**Rictor (RPTOR independent companion of MTOR, complex 2), Rattus norvegicus**

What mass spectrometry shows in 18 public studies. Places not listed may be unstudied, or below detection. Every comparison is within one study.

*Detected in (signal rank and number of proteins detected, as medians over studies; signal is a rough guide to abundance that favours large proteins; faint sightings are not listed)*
  frontal cortex	#2100 of 5800 (2 studies, 1500 to 2600)
  liver	#2200 of 4400 (2 studies, 2100 to 2300)
  spinal cord	#3500 of 6700 (2 studies, 3300 to 3700)
  hippocampus	#3900 of 8000 (3 studies, 3100 to 4900)
  kidney	#4000 of 7600 (2 studies, 3900 to 4000)
  left ventricle	#3400 of 5400 (1 study)
  heart	#4000 of 6700 (1 study)
  right atrium	#3900 of 5700 (1 study)
  neurointermediate lobe of pituitary	#4700 of 7400 (2 studies, 4300 to 5000)
  INS-1E cells	#5600 of 10000 (1 study)

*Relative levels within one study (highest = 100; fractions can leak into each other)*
  fractions of INS-1E cells: cytoplasm 100, whole 41, membranes 22, nucleus 19

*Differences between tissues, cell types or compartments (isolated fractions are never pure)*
  Rattus norvegicus INS-1E cells | cytoplasm vs total lysate | 1.8x higher (n=3)
  Rattus norvegicus INS-1E cells | membrane fraction vs total lysate | 2.1x lower (n=3)

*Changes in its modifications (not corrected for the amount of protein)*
  S1126 phosphorylation (F1M4J0): differentiated rat L6 myotubes | heat stress vs untreated | 4.4x lower (n=4)
  S1162 phosphorylation (F1M4J0): differentiated rat L6 myotubes | aripiprazole vs untreated | 1.6x lower (n=4)
  S1165 phosphorylation (F1M4J0): differentiated rat L6 myotubes | aripiprazole vs untreated | 1.6x lower (n=4)
  S1165 phosphorylation (F1M4J0): differentiated rat L6 myotubes | hyperosmotic stress vs untreated | 3.4x lower (n=3)
  S1207 phosphorylation (F1M4J0): differentiated rat L6 myotubes | hyperosmotic stress vs untreated | 1.6x higher (n=3)
  S1223 phosphorylation (F1M4J0): differentiated rat L6 myotubes | hyperosmotic stress vs untreated | 1.6x higher (n=3)
  S1272 phosphorylation (F1M4J0): differentiated rat L6 myotubes | aripiprazole vs untreated | 1.6x lower (n=4)
  S1373 and/or S1376 phosphorylation (F1M4J0): differentiated rat L6 myotubes | hyperosmotic stress vs untreated | 2x lower (n=3)
  S1450 phosphorylation (F1M4J0): rat cardiac cells in an in vitro model of myocardial hypertrophy and fibrosis | myocardial hypertrophy and fibrosis model vs control | 1.6x lower (n=3)